CL 16:1_18:2_18:2_22:6

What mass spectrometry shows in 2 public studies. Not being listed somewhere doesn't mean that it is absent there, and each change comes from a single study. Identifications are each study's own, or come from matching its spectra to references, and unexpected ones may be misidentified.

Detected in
• skeletal muscle (Mus musculus)	1 study

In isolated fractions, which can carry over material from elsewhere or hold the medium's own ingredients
• skeletal muscle, mitochondria (Mus musculus)	1 study

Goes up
• skeletal muscle of 8-10 week old male C57BL/6J mice; Fads2 knockout vs wild type: 1.5x (n=3)